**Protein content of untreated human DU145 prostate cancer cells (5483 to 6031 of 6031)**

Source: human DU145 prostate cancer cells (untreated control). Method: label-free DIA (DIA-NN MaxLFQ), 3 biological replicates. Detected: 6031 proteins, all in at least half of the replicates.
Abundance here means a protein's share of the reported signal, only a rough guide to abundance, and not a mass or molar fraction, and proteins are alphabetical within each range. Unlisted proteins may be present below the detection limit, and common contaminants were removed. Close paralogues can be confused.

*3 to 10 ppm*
• Mth938 domain-containing protein (AAMDC)
• Costars family protein ABRACL (ABRACL)
• Actin-related protein 6 (ACTR6)
• Zinc finger protein AEBP2 (AEBP2)
• Arf-GAP domain and FG repeat-containing protein 2 (AGFG2)
• LIM domain-containing protein ajuba (AJUBA)
• A-kinase anchor protein 9 (AKAP9)
• Methylmalonate-semialdehyde/malonate-semialdehyde dehydrogenase [acylating], mitochondrial (ALDH6A1)
• Probable RNA/DNA demethylase ALKBH6 (ALKBH6)
• Angiomotin-like protein 2 (AMOTL2)
• Amphiphysin (AMPH)
• Mineralization regulator ANKH (ANKH)
• Anthrax toxin receptor 2 (ANTXR2)
• AP-5 complex subunit zeta-1 (AP5Z1)
• Adenomatous polyposis coli protein (APC)
• Brefeldin A-inhibited guanine nucleotide-exchange protein 3 (ARFGEF3)
• Rho GTPase-activating protein 21 (ARHGAP21)
• AT-rich interactive domain-containing protein 1B (ARID1B)
• Protein ARK2N (ARK2N)
• Arylsulfatase B (ARSB)
• Arf-GAP with SH3 domain, ANK repeat and PH domain-containing protein 2 (ASAP2)
• Abnormal spindle-like microcephaly-associated protein (ASPM)
• ATPase inhibitor, mitochondrial (ATP5IF1)
• Probable phospholipid-transporting ATPase IIA (ATP9A)
• Bcl2-associated agonist of cell death (BAD)
• Ubiquitin carboxyl-terminal hydrolase BAP1 (BAP1)
• BCAS3 microtubule associated cell migration factor (BCAS3)
• BET1 homolog (BET1)
• BLOC-1-related complex subunit 5 (BORCS5)
• Serine/threonine-protein kinase B-raf (BRAF)
• BRCA1-associated protein (BRAP)
• Breast cancer type 1 susceptibility protein (BRCA1)
• Bromodomain-containing protein 3 (BRD3)
• Bromodomain-containing protein 9 (BRD9)
• BSD domain-containing protein 1 (BSDC1)
• BTB/POZ domain-containing protein 2 (BTBD2)
• Biotinidase (BTD)
• Protein C10 (C12orf57)
• C1GALT1-specific chaperone 1 (C1GALT1C1)
• Uncharacterized protein C1orf122 (C1orf122)
• Phospholipid transfer protein C2CD2L (C2CD2L)
• CDK2-associated and cullin domain-containing protein 1 (CACUL1)
• Calmodulin-regulated spectrin-associated protein 3 (CAMSAP3)
• Cytosolic arginine sensor for mTORC1 subunit 1 (CASTOR1)
• Zinc finger protein castor homolog 1 (CASZ1)
• Thyroid transcription factor 1-associated protein 26 (CCDC59)
• Coiled-coil domain-containing protein 9B (CCDC9B)
• M-phase inducer phosphatase 3 (CDC25C)
• Hsp90 co-chaperone Cdc37-like 1 (CDC37L1)
• Serine/threonine-protein kinase MRCK gamma (CDC42BPG)
• Cyclin-dependent kinase 13 (CDK13)
• Cyclin-dependent kinase 2-associated protein 1 (CDK2AP1)
• Cyclin-dependent kinase inhibitor 1 (CDKN1A)
• Centromere protein H (CENPH)
• Centrosomal protein of 41 kDa (CEP41)
• Centrosomal protein of 44 kDa (CEP44)
• Cilia- and flagella-associated protein 36 (CFAP36)
• Cyclic GMP-AMP synthase (CGAS)
• MICOS complex subunit MIC25 (CHCHD6)
• Chondroitin sulfate synthase 2 (CHPF)
• Chromosome transmission fidelity protein 8 homolog (CHTF8)
• Calcium and integrin-binding protein 1 (CIB1)
• Cip1-interacting zinc finger protein (CIZ1)
• Creatine kinase M-type (CKM)
• Cyclin-dependent kinases regulatory subunit 2 (CKS2)
• H(+)/Cl(-) exchange transporter 3 (CLCN3)
• H(+)/Cl(-) exchange transporter 7 (CLCN7)
• CAP-Gly domain-containing linker protein 2 (CLIP2)
• CAP-Gly domain-containing linker protein 4 (CLIP4)
• CCR4-NOT transcription complex subunit 8 (CNOT8)
• Cordon-bleu protein-like 1 (COBLL1)
• 2-methoxy-6-polyprenyl-1,4-benzoquinol methylase, mitochondrial (COQ5)
• Cytoplasmic polyadenylation element-binding protein 4 (CPEB4)
• Ceramide-1-phosphate transfer protein (CPTP)
• Death domain-containing protein CRADD (CRADD)
• Cysteine-rich motor neuron 1 protein (CRIM1)
• CREB-regulated transcription coactivator 1 (CRTC1)
• Casein kinase I isoform epsilon (CSNK1E)
• Cysteine and histidine-rich protein 1 (CYHR1)
• DDB1- and CUL4-associated factor 11 (DCAF11)
• DDB1- and CUL4-associated factor 16 (DCAF16)
• Peroxisomal 2,4-dienoyl-CoA reductase [(3E)-enoyl-CoA-producing] (DECR2)
• DENN domain-containing protein 1A (DENND1A)
• DENN domain-containing protein 5B (DENND5B)
• Diacylglycerol O-acyltransferase 1 (DGAT1)
• Microprocessor complex subunit DGCR8 (DGCR8)
• Diacylglycerol kinase eta (DGKH)
• Dickkopf-related protein 1 (DKK1)
• Dynein axonemal heavy chain 10 (DNAH10)
• DnaJ homolog subfamily C member 16 (DNAJC16)
• DnaJ homolog subfamily C member 25 (DNAJC25)
• DnaJ homolog subfamily C member 5 (DNAJC5)
• Dedicator of cytokinesis protein 6 (DOCK6)
• Protein dpy-30 homolog (DPY30)
• Dermatan-sulfate epimerase (DSE)
• Denticleless protein homolog (DTL)
• Probable E3 ubiquitin-protein ligase DTX2 (DTX2)
• EGF-containing fibulin-like extracellular matrix protein 1 (EFEMP1)
• Eukaryotic translation initiation factor 4E transporter (EIF4ENIF1)
• ETS-related transcription factor Elf-2 (ELF2)
• Nucleoside diphosphate phosphatase ENTPD5 (ENTPD5)
• Protein 4.1 (EPB41)
• DNA excision repair protein ERCC-6 (ERCC6)
• Protein FAM136A (FAM136A)
• Protein FAM234A (FAM234A)
• Fanconi anemia group A protein (FANCA)
• FERM, ARHGEF and pleckstrin domain-containing protein 1 (FARP1)
• FERM, ARHGEF and pleckstrin domain-containing protein 2 (FARP2)
• F-box/LRR-repeat protein 20 (FBXL20)
• F-box only protein 17 (FBXO17)
• F-box only protein 28 (FBXO28)
• F-box only protein 3 (FBXO3)
• F-box only protein 38 (FBXO38)
• Galactocerebrosidase (GALC)
• Polypeptide N-acetylgalactosaminyltransferase 10 (GALNT10)
• GAS2-like protein 1 (GAS2L1)
• 2-amino-3-ketobutyrate coenzyme A ligase, mitochondrial (GCAT)
• Lysophospholipase D GDPD1 (GDPD1)
• ADP-ribosylation factor-binding protein GGA2 (GGA2)
• D-glucuronyl C5-epimerase (GLCE)
• Golgi-associated plant pathogenesis-related protein 1 (GLIPR2)
• GEM-interacting protein (GMIP)
• Glycerol-3-phosphate acyltransferase 1, mitochondrial (GPAM)
• Integral membrane protein GPR180 (GPR180)
• G-protein coupled receptor-associated sorting protein 2 (GPRASP2)
• G-protein-signaling modulator 1 (GPSM1)
• General transcription factor IIH subunit 1 (GTF2H1)
• General transcription factor IIH subunit 3 (GTF2H3)
• Putative GTP-binding protein 6 (GTPBP6)
• G2 and S phase-expressed protein 1 (GTSE1)
• HAUS augmin-like complex subunit 1 (HAUS1)
• HAUS augmin-like complex subunit 3 (HAUS3)
• Histone deacetylase 7 (HDAC7)
• Guanosine-3',5'-bis(diphosphate) 3'-pyrophosphohydrolase MESH1 (HDDC3)
• Probable E3 ubiquitin-protein ligase HECTD4 (HECTD4)
• Protein HIRA (HIRA)
• Holliday junction recognition protein (HJURP)
• SWI/SNF-related matrix-associated actin-dependent regulator of chromatin subfamily E member 1-related (HMG20B)
• Homer protein homolog 1 (HOMER1)
• Homer protein homolog 2 (HOMER2)
• Heat shock 70 kDa protein 12A (HSPA12A)
• Huntingtin-interacting protein K (HYPK)
• Islet cell autoantigen 1 (ICA1)
• Antiviral innate immune response effector IFIT1 (IFIT1)
• Insulin-like growth factor 2 (IGF2)
• Immunoglobulin superfamily member 3 (IGSF3)
• Interleukin-1 receptor accessory protein (IL1RAP)
• Interleukin-27 receptor subunit alpha (IL27RA)
• Inositol-trisphosphate 3-kinase A (ITPKA)
• Inositol-trisphosphate 3-kinase C (ITPKC)
• Inositol 1,4,5-trisphosphate receptor-interacting protein (ITPRIP)
• KAT8 regulatory NSL complex subunit 1 (KANSL1)
• Histone acetyltransferase KAT6B (KAT6B)
• Katanin p60 ATPase-containing subunit A1 (KATNA1)
• Lysine-specific demethylase 5C (KDM5C)
• Krueppel-like factor 16 (KLF16)
• Kelch-like protein 42 (KLHL42)
• Histone-lysine N-methyltransferase 2D (KMT2D)
• Leucine-rich repeat and calponin homology domain-containing protein 4 (LRCH4)
• Leucine-rich repeat-containing protein 42 (LRRC42)
• Macoilin (MACO1)
• MAP kinase-activating death domain protein (MADD)
• Mitochondrial assembly of ribosomal large subunit protein 1 (MALSU1)
• Alpha-mannosidase 2x (MAN2A2)
• MAP7 domain-containing protein 3 (MAP7D3)
• Meiosis regulator and mRNA stability factor 1 (MARF1)
• MARVEL domain-containing protein 1 (MARVELD1)
• MAPK regulated corepressor interacting protein 2 (MCRIP2)
• Multiple C2 and transmembrane domain-containing protein 2 (MCTP2)
• Methyltransferase-like 26 (METTL26)
• Major facilitator superfamily domain-containing protein 3 (MFSD3)
• Alpha-1,6-mannosylglycoprotein 6-beta-N-acetylglucosaminyltransferase A (MGAT5)
• E3 ubiquitin-protein ligase MGRN1 (MGRN1)
• E3 ubiquitin-protein ligase MIB1 (MIB1)
• Mitotic deacetylase-associated SANT domain protein (MIDEAS)
• Target of rapamycin complex subunit LST8 (MLST8)
• Vacuolar fusion protein MON1 homolog B (MON1B)
• M-phase-specific PLK1-interacting protein (MPLKIP)
• Large ribosomal subunit protein uL30m (MRPL30)
• Large ribosomal subunit protein mL63 (MRPL57)
• NADH-ubiquinone oxidoreductase chain 1 (MT-ND1)
• Mitochondrial amidoxime-reducing component 1 (MTARC1)
• Mitochondrial fission regulator 1-like (MTFR1L)
• Mitochondrial ribosome-associated GTPase 1 (MTG1)
• Methylenetetrahydrofolate reductase (NADPH) (MTHFR)
• 5-taurinomethyluridine-[tRNA] synthase subunit MTO1, mitochondrial (MTO1)
• Mitochondrial ubiquitin ligase activator of NFKB 1 (MUL1)
• Myogenesis-regulating glycosidase (MYORG)
• Glutamine-dependent NAD(+) synthetase (NADSYN1)
• N-acylneuraminate-9-phosphatase (NANP)
• Neuron navigator 3 (NAV3)
• Protein NCBP2AS2 (NCBP2AS2)
• Nuclear receptor coactivator 6 (NCOA6)
• Neuronal calcium sensor 1 (NCS1)
• Nuclear distribution protein nudE homolog 1 (NDE1)
• Complex I intermediate-associated protein 30, mitochondrial (NDUFAF1)
• Arginine-hydroxylase NDUFAF5, mitochondrial (NDUFAF5)
• Neogenin (NEO1)
• Nuclear factor of activated T-cells 5 (NFAT5)
• Nuclear factor related to kappa-B-binding protein (NFRKB)
• H/ACA ribonucleoprotein complex subunit 3 (NOP10)
• Nuclear receptor subfamily 2 group C member 2 (NR2C2)
• COUP transcription factor 2 (NR2F2)
• Nucleotide triphosphate diphosphatase NUDT15 (NUDT15)
• 8-oxo-dGDP phosphatase NUDT18 (NUDT18)
• ADP-ribose glycohydrolase OARD1 (OARD1)
• 2-oxoglutarate and iron-dependent oxygenase domain-containing protein 2 (OGFOD2)
• Protein OS-9 (OS9)
• Oxysterol-binding protein 2 (OSBP2)
• OTU domain-containing protein 5 (OTUD5)
• Endoplasmic reticulum protein SC65 (P3H4)
• ATPase PAAT (PAAT)
• PAN2-PAN3 deadenylation complex catalytic subunit PAN2 (PAN2)
• Pecanex-like protein 3 (PCNX3)
• Peroxisomal ATPase PEX1 (PEX1)
• PHD finger protein 10 (PHF10)
• Histone lysine demethylase PHF8 (PHF8)
• PH-interacting protein (PHIP)
• Phosphorylase b kinase regulatory subunit alpha, liver isoform (PHKA2)
• PRKCA-binding protein (PICK1)
• GPI alpha-1,4-mannosyltransferase I, stabilizing subunit (PIGX)
• Phosphoinositide 3-kinase adapter protein 1 (PIK3AP1)
• Phosphatidylinositol 3-kinase C2 domain-containing subunit gamma (PIK3C2G)
• 1-phosphatidylinositol 4,5-bisphosphate phosphodiesterase delta-3 (PLCD3)
• Pleckstrin homology domain-containing family A member 7 (PLEKHA7)
• Pleckstrin homology domain-containing family F member 1 (PLEKHF1)
• Pleckstrin homology domain-containing family O member 2 (PLEKHO2)
• Polyisoprenoid diphosphate/phosphate phosphohydrolase PLPP6 (PLPP6)
• Paraneoplastic antigen Ma1 (PNMA1)
• Podocalyxin-like protein 2 (PODXL2)
• Protein O-glucosyltransferase 2 (POGLUT2)
• DNA polymerase kappa (POLK)
• Protein phosphatase 1 regulatory subunit 12C (PPP1R12C)
• Protein phosphatase inhibitor 2 (PPP1R2)
• Protein phosphatase 1 regulatory subunit 3D (PPP1R3D)
• Neurabin-1 (PPP1R9A)
• Inactive tyrosine-protein kinase PRAG1 (PRAG1)
• 5'-AMP-activated protein kinase subunit gamma-2 (PRKAG2)
• Receptor-type tyrosine-protein phosphatase S (PTPRS)
• R3H domain-containing protein 4 (R3HDM4)
• Ras-related protein Rab-24 (RAB24)
• Rab-3A-interacting protein (RAB3IP)
• Rab9 effector protein with kelch motifs (RABEPK)
• RalA-binding protein 1 (RALBP1)
• Ras association domain-containing protein 7 (RASSF7)
• RNA-binding protein 6 (RBM6)
• RNA-binding motif protein, X-linked 2 (RBMX2)
• Roquin-1 (RC3H1)
• Transcription factor RelB (RELB)
• DNA-binding protein REPIN1 (REPIN1)
• Ral guanine nucleotide dissociation stimulator-like 2 (RGL2)
• E3 ubiquitin-protein ligase RNF170 (RNF170)
• E3 ubiquitin-protein ligase RNF31 (RNF31)
• RPA-interacting protein (RPAIN)
• Putative RNA polymerase II subunit B1 CTD phosphatase RPAP2 (RPAP2)
• RUN domain-containing protein 1 (RUNDC1)
• AP-4 complex accessory subunit RUSC2 (RUSC2)
• Suppressor APC domain-containing protein 2 (SAPCD2)
• Protein SCAI (SCAI)
• Selenoprotein F (SELENOF)
• Sestrin-2 (SESN2)
• SAGA-associated factor 29 (SGF29)
• Serine/threonine-protein kinase Sgk3 (SGK3)
• Sharpin (SHARPIN)
• Signal-induced proliferation-associated 1-like protein 1 (SIPA1L1)
• Solute carrier family 25 member 33 (SLC25A33)
• Solute carrier family 25 member 35 (SLC25A35)
• Long-chain fatty acid transport protein 3 (SLC27A3)
• Solute carrier family 35 member F6 (SLC35F6)
• Choline transporter-like protein 2 (SLC44A2)
• Proton-coupled folate transporter (SLC46A1)
• Mothers against decapentaplegic homolog 4 (SMAD4)
• Transcription factor Sp2 (SP2)
• Transcription factor Sp3 (SP3)
• Spatacsin (SPG11)
• Polyprenal reductase (SRD5A3)
• START domain-containing protein 10 (STARD10)
• Serine/threonine-protein kinase 38-like (STK38L)
• Syntaxin-17 (STX17)
• Syntaxin-3 (STX3)
• STAGA complex 65 subunit gamma (SUPT7L)
• TATA box-binding protein-associated factor RNA polymerase I subunit C (TAF1C)
• Transcription initiation factor TFIID subunit 4 (TAF4)
• TBC1 domain family member 2B (TBC1D2B)
• Telomerase protein component 1 (TEP1)
• Threonine synthase-like 1 (THNSL1)
• THO complex subunit 7 (THOC7)
• Transmembrane protein 192 (TMEM192)
• Transmembrane protein 208 (TMEM208)
• Transmembrane protein with metallophosphoesterase domain (TMPPE)
• Tumor necrosis factor receptor superfamily member 10D (TNFRSF10D)
• Torsin-3A (TOR3A)
• Two pore channel protein 1 (TPCN1)
• Taperin (TPRN)
• Three-prime repair exonuclease 1 (TREX1)
• tRNA methyltransferase 10 homolog A (TRMT10A)
• Transient receptor potential cation channel subfamily M member 4 (TRPM4)
• Hamartin (TSC1)
• TSC22 domain family protein 4 (TSC22D4)
• tRNA-splicing endonuclease subunit Sen2 (TSEN2)
• Tetratricopeptide repeat protein 13 (TTC13)
• Tetratricopeptide repeat protein 17 (TTC17)
• Tetratricopeptide repeat protein 39B (TTC39B)
• Alpha-tocopherol transfer protein-like (TTPAL)
• Thioredoxin-like protein 4B (TXNL4B)
• Non-receptor tyrosine-protein kinase TYK2 (TYK2)
• tRNA wybutosine-synthesizing protein 3 homolog (TYW3)
• Ubiquitin-conjugating enzyme E2 E3 (UBE2E3)
• Ubiquitin-protein ligase E3B (UBE3B)
• E3 ubiquitin-protein ligase UBR3 (UBR3)
• UBX domain-containing protein 8 (UBXN8)
• BRCA1-A complex subunit RAP80 (UIMC1)
• RING finger protein unkempt homolog (UNK)
• Vascular endothelial zinc finger 1 (VEZF1)
• Very low-density lipoprotein receptor (VLDLR)
• Vesicle transport through interaction with t-SNAREs homolog 1A (VTI1A)
• GATOR2 complex protein WDR24 (WDR24)
• GATOR2 complex protein WDR59 (WDR59)
• WD repeat domain-containing protein 83 (WDR83)
• WW domain-containing transcription regulator protein 1 (WWTR1)
• Xyloside xylosyltransferase 1 (XXYLT1)
• Xylulose kinase (XYLB)
• YY1-associated factor 2 (YAF2)
• Zinc finger and BTB domain-containing protein 11 (ZBTB11)
• Zinc finger and BTB domain-containing protein 7B (ZBTB7B)
• AN1-type zinc finger protein 5 (ZFAND5)
• Protrudin (ZFYVE27)
• Zinc finger protein with KRAB and SCAN domains 1 (ZKSCAN1)
• Zinc finger protein OZF (ZNF146)
• Zinc finger protein 318 (ZNF318)
• Zinc finger protein 462 (ZNF462)
• Zinc finger protein 512B (ZNF512B)
• Zinc finger protein 787 (ZNF787)

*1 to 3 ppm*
• ATP-binding cassette sub-family D member 1 (ABCD1)
• Lysosomal cobalamin transporter ABCD4 (ABCD4)
• (Lyso)-N-acylphosphatidylethanolamine lipase (ABHD4)
• Tyrosine-protein kinase ABL1 (ABL1)
• Actin filament-associated protein 1-like 2 (AFAP1L2)
• Ankyrin repeat domain-containing protein 11 (ANKRD11)
• AP-4 complex subunit epsilon-1 (AP4E1)
• Rho GTPase-activating protein 12 (ARHGAP12)
• ADP-ribosylation factor-like protein 6 (ARL6)
• Splicing regulator ARVCF (ARVCF)
• Autophagy-related protein 101 (ATG101)
• Autophagy-related protein 13 (ATG13)
• ATP synthase peripheral stalk subunit F6, mitochondrial (ATP5PF)
• Transcription factor TFIIIB component B'' homolog (BDP1)
• BEN domain-containing protein 3 (BEND3)
• Biogenesis of lysosome-related organelles complex 1 subunit 3 (BLOC1S3)
• BCL2/adenovirus E1B 19 kDa protein-interacting protein 3 (BNIP3)
• UPF0711 protein C18orf21 (C18orf21)
• Caspase recruitment domain-containing protein 19 (CARD19)
• Coiled-coil domain-containing protein 77 (CCDC77)
• Cyclin-T2 (CCNT2)
• Centriolar coiled-coil protein of 110 kDa (CCP110)
• Cyclin-dependent kinase 16 (CDK16)
• CDKN2AIP N-terminal-like protein (CDKN2AIPNL)
• Centrosomal protein 43 (CEP43)
• Centrosomal protein of 72 kDa (CEP72)
• Cilia- and flagella-associated protein 410 (CFAP410)
• Cingulin-like protein 1 (CGNL1)
• Cell growth regulator with EF hand domain protein 1 (CGREF1)
• Chromodomain-helicase-DNA-binding protein 6 (CHD6)
• Cytoskeleton-associated protein 2-like (CKAP2L)
• Tetranectin (CLEC3B)
• COX assembly mitochondrial protein 2 homolog (CMC2)
• CKLF-like MARVEL transmembrane domain-containing protein 4 (CMTM4)
• Metal transporter CNNM2 (CNNM2)
• Consortin (CNST)
• Collagen alpha-1(XII) chain (COL12A1)
• CREB-binding protein (CREBBP)
• Protein disulfide isomerase CRELD1 (CRELD1)
• Very large A-kinase anchor protein (CRYBG3)
• Pro-cathepsin H (CTSH)
• CUE domain-containing protein 2 (CUEDC2)
• Transmembrane ascorbate-dependent reductase CYB561 (CYB561)
• DDB1- and CUL4-associated factor 10 (DCAF10)
• DCN1-like protein 3 (DCUN1D3)
• DNA (cytosine-5)-methyltransferase 3A (DNMT3A)
• Cytosolic endo-beta-N-acetylglucosaminidase (ENGASE)
• Histone acetyltransferase p300 (EP300)
• Receptor tyrosine-protein kinase erbB-2 (ERBB2)
• Glutamate-rich protein 1 (ERICH1)
• Ethanolamine kinase 2 (ETNK2)
• Protein FAM234B (FAM234B)
• F-box/LRR-repeat protein 15 (FBXL15)
• FHF complex subunit HOOK-interacting protein 1B (FHIP1B)
• Polyphosphoinositide phosphatase (FIG4)
• Fructosamine-3-kinase (FN3K)
• Forkhead box protein O3 (FOXO3)
• GA-binding protein subunit beta-1 (GABPB1)
• Zinc finger protein GLI4 (GLI4)
• Glucocorticoid modulatory element-binding protein 1 (GMEB1)
• Gamma-interferon-inducible protein 16 (IFI16)
• Integrator complex subunit 12 (INTS12)
• Inositol-trisphosphate 3-kinase B (ITPKB)
• Probable JmjC domain-containing histone demethylation protein 2C (JMJD1C)
• Lysine-specific demethylase 3A (KDM3A)
• Lysine-specific demethylase 5B (KDM5B)
• Krev interaction trapped protein 1 (KRIT1)
• Kynurenine--oxoglutarate transaminase 1 (KYAT1)
• Lipoyl synthase, mitochondrial (LIAS)
• Ligand-dependent nuclear receptor-interacting factor 1 (LRIF1)
• Volume-regulated anion channel subunit LRRC8D (LRRC8D)
• Microtubule-associated protein tau (MAPT)
• MARCKS-related protein (MARCKSL1)
• Serine/threonine-protein kinase MARK1 (MARK1)
• Methyl-CpG-binding domain protein 1 (MBD1)
• Mitochondrial calcium uniporter regulator 1 (MCUR1)
• Magnesium-dependent phosphatase 1 (MDP1)
• Mediator of RNA polymerase II transcription subunit 8 (MED8)
• 12S rRNA N(4)-cytidine methyltransferase METTL15 (METTL15)
• Major facilitator superfamily domain-containing protein 9 (MFSD9)
• MAX gene-associated protein (MGA)
• Mitochondrial pyruvate carrier 2 (MPC2)
• Mitochondrial inner membrane protein Mpv17 (MPV17)
• Small ribosomal subunit protein bS18m (MRPS18C)
• Male-specific lethal 1 homolog (MSL1)
• Methionyl-tRNA formyltransferase, mitochondrial (MTFMT)
• Mitochondrial ribosome-associated GTPase 2 (MTG2)
• Protein MTSS 2 (MTSS2)
• Matrix-remodeling-associated protein 7 (MXRA7)
• Unconventional myosin-X (MYO10)
• Unconventional myosin-IXa (MYO9A)
• SOSS complex subunit B1 (NABP2)
• Neurobeachin-like protein 1 (NBEAL1)
• NADH dehydrogenase [ubiquinone] 1 alpha subcomplex subunit 7 (NDUFA7)
• NHS-like protein 1 (NHSL1)
• NF-kappa-B-activating protein (NKAP)
• E3 SUMO-protein ligase NSE2 (NSMCE2)
• Mitochondrial coenzyme A diphosphatase NUDT8 (NUDT8)
• 2-oxoglutarate and iron-dependent oxygenase domain-containing protein 3 (OGFOD3)
• Transmembrane prolyl 4-hydroxylase (P4HTM)
• Phosphofurin acidic cluster sorting protein 2 (PACS2)
• PAS domain-containing serine/threonine-protein kinase (PASK)
• PHD finger protein 12 (PHF12)
• E3 ubiquitin-protein ligase Praja-2 (PJA2)
• 1-phosphatidylinositol 4,5-bisphosphate phosphodiesterase beta-4 (PLCB4)
• Apoptosis-stimulating of p53 protein 1 (PPP1R13B)
• Proline-rich protein 12 (PRR12)
• Ras-related protein Rab-30 (RAB30)
• RAD51-associated protein 1 (RAD51AP1)
• Roquin-2 (RC3H2)
• Regulator of G-protein signaling 3 (RGS3)
• E3 ubiquitin-protein ligase RNF168 (RNF168)
• Pseudouridylate synthase RPUSD4, mitochondrial (RPUSD4)
• Lysine-specific demethylase 9 (RSBN1)
• Remodeling and spacing factor 1 (RSF1)
• Sacsin (SACS)
• Histone-lysine N-methyltransferase SETD2 (SETD2)
• N-lysine methyltransferase SETD6 (SETD6)
• Histone-lysine N-methyltransferase SETMAR (SETMAR)
• NAD-dependent protein deacylase sirtuin-6 (SIRT6)
• Thiamine transporter 1 (SLC19A2)
• Proton-coupled zinc antiporter SLC30A5 (SLC30A5)
• Zinc transporter ZIP3 (SLC39A3)
• Zinc transporter ZIP9 (SLC39A9)
• Solute carrier family 41 member 3 (SLC41A3)
• Small integral membrane protein 12 (SMIM12)
• snRNA-activating protein complex subunit 1 (SNAPC1)
• Sorting nexin-30 (SNX30)
• Spindle and centriole-associated protein 1 (SPICE1)
• Protein SPT2 homolog (SPTY2D1)
• Serine/arginine-rich splicing factor 8 (SRSF8)
• Serine/threonine-protein kinase 32C (STK32C)
• Small ubiquitin-related modifier 3 (SUMO3)
• Sulfite oxidase, mitochondrial (SUOX)
• Rho GTPase-activating protein SYDE1 (SYDE1)
• Synaptotagmin-like protein 1 (SYTL1)
• TGF-beta-activated kinase 1 and MAP3K7-binding protein 2 (TAB2)
• Transcriptional adapter 3 (TADA3)
• TAF5-like RNA polymerase II p300/CBP-associated factor-associated factor 65 kDa subunit 5L (TAF5L)
• Tapasin-related protein (TAPBPL)
• Protein TASOR 2 (TASOR2)
• TBC1 domain family member 1 (TBC1D1)
• TBC1 domain family member 30 (TBC1D30)
• Mitochondrial import inner membrane translocase subunit Tim8 B (TIMM8B)
• Transmembrane and coiled-coil domain-containing protein 4 (TMCO4)
• Transmembrane and coiled-coil domain-containing protein 6 (TMCO6)
• Proton-transporting V-type ATPase complex assembly regulator TMEM9 (TMEM9)
• Tumor necrosis factor alpha-induced protein 8 (TNFAIP8)
• Trinucleotide repeat-containing gene 6A protein (TNRC6A)
• DNA topoisomerase 2-binding protein 1 (TOPBP1)
• TNF receptor-associated factor 3 (TRAF3)
• tRNA:m(4)X modification enzyme TRM13 homolog (TRMT13)
• Transient receptor potential cation channel subfamily M member 6 (TRPM6)
• Tetraspanin-14 (TSPAN14)
• Ubiquitin-like protein 7 (UBL7)
• Ubiquitin carboxyl-terminal hydrolase 20 (USP20)
• Ubiquitin carboxyl-terminal hydrolase 43 (USP43)
• Intermembrane lipid transfer protein VPS13D (VPS13D)
• Serine/threonine-protein kinase VRK3 (VRK3)
• WD repeat-containing protein 81 (WDR81)
• Protein YAE1 homolog (YAE1)
• Y-box-binding protein 2 (YBX2)
• Zinc finger and BTB domain-containing protein 7A (ZBTB7A)
• Zinc fingers and homeoboxes protein 2 (ZHX2)
• Zinc fingers and homeoboxes protein 3 (ZHX3)
• Zinc finger MYM-type protein 3 (ZMYM3)
• Zinc finger protein 106 (ZNF106)
• Zinc finger protein 143 (ZNF143)
• Zinc finger protein 280C (ZNF280C)
• Zinc finger protein 316 (ZNF316)
• Zinc finger protein 330 (ZNF330)
• Zinc finger protein 428 (ZNF428)
• Zinc finger protein 629 (ZNF629)

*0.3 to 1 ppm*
• Serine/threonine-protein phosphatase 6 regulatory ankyrin repeat subunit B (ANKRD44)
• Anoctamin-6 (ANO6)
• Rho GTPase-activating protein 10 (ARHGAP10)
• Rho guanine nucleotide exchange factor 35 (ARHGEF35/ARHGEF5)
• ATP synthase F(0) complex subunit j, mitochondrial (ATP5MJ)
• Bridge-like lipid transfer protein family member 3B (BLTP3B)
• Fanconi anemia group J protein (BRIP1)
• Protein C-mannosyl-transferase DPY19L3 (DPY19L3)
• Homocysteine-responsive endoplasmic reticulum-resident ubiquitin-like domain member 1 protein (HERPUD1)
• High mobility group nucleosome-binding domain-containing protein 5 (HMGN5)
• Protein lin-54 homolog (LIN54)
• Tumor necrosis factor receptor superfamily member 3 (LTBR)
• MARVEL domain-containing protein 2 (MARVELD2)
• Myc-associated zinc finger protein (MAZ)
• Nuclear receptor coactivator 3 (NCOA3)
• P2X purinoceptor 4 (P2RX4)
• Pleckstrin homology domain-containing family N member 1 (PLEKHN1)
• Prothymosin alpha (PTMA)
• Ribonucleoprotein PTB-binding 2 (RAVER2)
• Ribosomal biogenesis factor (RBIS)
• Zinc finger protein Rlf (RLF)
• E3 ubiquitin-protein ligase RNF10 (RNF10)
• E3 ubiquitin-protein ligase RNF167 (RNF167)
• Sterile alpha motif domain-containing protein 9 (SAMD9)
• Selenocysteine insertion sequence-binding protein 2 (SECISBP2)
• Selenoprotein N (SELENON)
• Protein Shroom3 (SHROOM3)
• Sodium/hydrogen exchanger 1 (SLC9A1)
• Sterol regulatory element-binding protein 1 (SREBF1)
• Sterol regulatory element-binding protein 2 (SREBF2)
• Serine/threonine-protein kinase 33 (STK33)
• Nesprin-3 (SYNE3)
• Transcription elongation factor A protein-like 3 (TCEAL3)
• Ubiquitin-conjugating enzyme E2 E2 (UBE2E2)
• Transcriptional regulator Kaiso (ZBTB33)
• Zinc finger homeobox protein 3 (ZFHX3)
• Zinc finger FYVE domain-containing protein 9 (ZFYVE9)
• Zinc finger protein 382 (ZNF382)
• Zinc finger protein 569 (ZNF569)

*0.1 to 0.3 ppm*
• Capping protein, Arp2/3 and myosin-I linker protein 2 (CARMIL2)
• Uncharacterized protein FAM241A (FAM241A)
• RB1-inducible coiled-coil protein 1 (RB1CC1)
• Regulatory factor X-associated protein (RFXAP)